# Sus scrofa SGSM1 – Small G protein signaling modulator 1

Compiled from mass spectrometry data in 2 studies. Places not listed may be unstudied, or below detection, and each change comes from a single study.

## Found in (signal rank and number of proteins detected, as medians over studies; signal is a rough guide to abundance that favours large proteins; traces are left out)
* caudate nucleus: #2200 of 5100 (1 study)
* pituitary gland: #2700 of 6400 (1 study)
* cerebral cortex: #2400 of 4600 (1 study)